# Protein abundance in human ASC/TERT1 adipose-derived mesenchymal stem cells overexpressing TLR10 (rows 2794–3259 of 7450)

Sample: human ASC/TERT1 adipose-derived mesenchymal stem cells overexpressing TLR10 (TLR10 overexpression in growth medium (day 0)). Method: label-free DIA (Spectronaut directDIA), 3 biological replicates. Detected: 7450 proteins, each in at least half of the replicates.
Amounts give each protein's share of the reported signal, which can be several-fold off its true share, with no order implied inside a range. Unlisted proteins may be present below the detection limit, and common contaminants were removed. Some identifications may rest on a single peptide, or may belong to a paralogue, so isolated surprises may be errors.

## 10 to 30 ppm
  ABCF3
  ABHD11
  ACAD11
  ACADVL
  ACOT8
  ACOX3
  ACSF3
  ACSS2
  ADK
  ADNP2
  AFAP1
  AFG2A
  AGBL4
  AGL
  AGPAT2
  AGPAT3
  AGPAT5
  AHCTF1
  AKAP13
  AKT2
  ALDH16A1
  ALDH4A1
  ALG2
  ANO10
  ANTXR2
  APOD
  APOE
  APOO
  APOOL
  ARAF
  ARB2A
  ARFGAP3
  ARHGEF18
  ARIH1
  ARL6IP6
  ARL8A
  ARMC10
  ARPIN
  ASPSCR1
  ATG12
  ATG7
  ATP6V0A2
  ATXN1
  ATXN3
  AUP1
  AVEN
  B3GAT3
  BAIAP2
  BAZ1B
  BCL10
  BICD2
  BOLA1
  BPGM
  BRK1
  C11orf54
  C12orf57
  C19orf53
  C1D
  CAB39
  CALHM5
  CAMK1
  CAMK2G
  CARD11
  CARD19
  CASP1
  CASP3
  CASP4
  CC2D1A
  CCDC134
  CCDC25
  CCDC86
  CD163
  CD276
  CD2BP2
  CDC123
  CDC73
  CDK4
  CDK5
  CDKN2AIP
  CEBPB
  CEBPZ
  CERT1
  CGGBP1
  CHAMP1
  CHD1L
  CHD6
  CHLSN
  CHMP7
  CIC
  CLCC1
  CLNS1A
  CMTM6
  CNOT3
  COASY
  COG3
  COG8
  COL16A1
  CPS1
  CREB1
  CRELD2
  CRIP2
  CSNK2A2
  CTIF
  CTNNBL1
  CTR9
  CUL1
  CYBC1
  DAPK3
  DBT
  DCTD
  DDB2
  DERL2
  DERPC
  DIS3L2
  DLG1
  DNAJB6
  DNAJC1
  DNAJC19
  DNAJC2
  DPCD
  DTNBP1
  ECSIT
  EDC3
  EGFR
  EIF2B2
  EIF2D
  ELMOD2
  ELOA
  EPC1
  EPN2
  ERLIN1
  EXOC5
  EXOC6B
  EXOSC7
  FAM136A
  FARP1
  FAS
  FBN1
  FBXL3
  FHIP2A
  FIP1L1
  FNBP1
  FOCAD
  FOXK1
  FRG1
  GABARAPL2
  GALNS
  GAPDHS
  GEMIN7
  GHITM
  GJA1
  GNAI3
  GNPTG
  GOLGA5
  GOLPH3L
  GON7
  GPN1
  GSKIP
  GTF2A2
  GTPBP1
  GVINP1
  H1-3
  H3-7
  HAGH
  HDAC7
  HDHD5
  HIBCH
  HINT3
  HLA-E
  HLA-H
  HMGCS1
  HRAS
  HSDL1
  HSPA13
  IFIT5
  IFT25
  IGFBP7
  IKBKB
  IKBKG
  ILKAP
  INPP1
  INTS5
  IQSEC2
  IRGQ
  ISCA2
  KCMF1
  KDM4A
  LAMB2
  LAMP2
  LBR
  LDAH
  LDLR
  LHPP
  LLGL1
  LPAR1
  LPCAT2
  LRCH1
  LUC7L3
  LUM
  LYAR
  LYPLA2
  MAD1L1
  MAN1B1
  MAN2B2
  MAPRE3
  MAVS
  MB21D2
  MCCC2
  MCMBP
  METTL26
  MFAP1
  MIA2
  MICAL1
  MICOS13
  MIPEP
  MKRN2
  MMGT1
  MOV10
  MPG
  MPHOSPH8
  MPZL1
  MRGPRF
  MRPL10
  MRPL19
  MRPL2
  MRPL24
  MRPL37
  MRPL4
  MRPL46
  MRPL58
  MRPS17
  MRPS26
  MSH2
  MTCL1
  MTHFS
  MX2
  MXRA8
  MYD88
  NADK2
  NAGLU
  NAPG
  NCAPH
  NCDN
  NCOA5
  NDUFA8
  NDUFAF7
  NDUFS4
  NDUFS5
  NECTIN2
  NEDD4L
  NEU1
  NF2
  NFIC
  NFKB1
  NFKBIB
  NFS1
  NIFK
  NIP7
  NME3
  NMT2
  NOL10
  NOL7
  NOP14
  NOP16
  NR3C1
  NSA2
  NT5C
  NTMT1
  NUBP2
  NUDT16
  NUDT3
  NUMBL
  NUP188
  NUP43
  NUP58
  NXF1
  NXT2/NXT1
  OAS3
  OLFM3
  OLFML3
  OSGEP
  OTULIN
  OXSM
  PAK1IP1
  PALS2
  PCLO
  PDHA2
  PDHX
  PDLIM3
  PELO
  PEX5
  PGM2L1
  PHC2
  PHIP
  PHLDB2
  PI4K2A
  PI4KA
  PIH1D1
  PIN1
  PISD
  PITHD1
  PKD1
  PKD2
  PKN1
  PLGRKT
  PLRG1
  PLXNA1
  POGLUT2
  POLDIP3
  POLR2A
  POP1
  PPM1F
  PPM1G
  PPP1R12C
  PPP1R2
  PPP1R8
  PPP2R1B
  PPP4R3A
  PRMT5
  PRP4K
  PRPF38A
  PTBP2
  PUS1
  PWP1
  PWP2
  QTRT1
  RAB11FIP5
  RAB27B
  RAB3D
  RAB8A
  RABGEF1
  RAC2
  RAD21
  RAPH1
  RBM22
  RBM26
  RBM28
  RBM42
  RBPMS
  REPS1
  RFTN1
  RGCC
  RGS10
  RIGI
  RILPL1
  RING1
  RMDN3
  RNASEH2A
  RNF181
  RNF2
  RNMT
  RPE
  RPL21
  RPL7L1
  RPP30
  RRM2B
  RTF1
  RUNX2
  SCARF2
  SCRN2
  SCYL1
  SDF2
  SEC11A
  SEC63
  SELENOF
  SEPTIN10
  SERF2
  SERPINB9
  SH3PXD2A
  SHFL
  SHMT1
  SHROOM1
  SKIC8
  SLC16A1
  SLC25A13
  SLC2A10
  SLC67A1
  SLFN5
  SLIT1
  SLTM
  SMAD4
  SMARCA5
  SMC4
  SMCHD1
  SNAPIN
  SNX17
  SNX8
  SPART
  SPECC1L
  SRC
  SREK1IP1
  SRP19
  SRSF11
  SRXN1
  SSU72
  STAG2
  STBD1
  STING1
  STK38
  STK39
  STK4
  STX6
  TAB1
  TACC1
  TAP1
  TCEAL2
  TCP11L1
  TGFBR2
  THG1L
  THNSL1
  THOC1
  THOC2
  THOC7
  TIMM8B
  TIMP3
  TKFC
  TLK2
  TMED3
  TMEM11
  TMEM87A
  TMF1
  TNPO2
  TOP1MT
  TRADD
  TRIM44
  TRIM56
  TRIP12
  TRIP4
  TRIQK
  TSC22D4
  TSHZ3
  TSR1
  TTC38
  TUSC3
  TXLNG
  TXNL4A
  UACA
  UBAC2
  UBE2L6
  UBE2R2
  UBE3C
  UBE4A
  UBXN4
  UBXN6
  UGGT2
  USE1
  USP19
  USP28
  USP35
  VAMP2
  VAMP7
  VCPIP1
  VKORC1
  VKORC1L1
  VPS33A
  VPS37C
  VPS45
  WBP11
  WDR5
  WIPI2
  XRN1
  YIF1A
  YIF1B
  ZFR
  ZNF638
  ZRANB2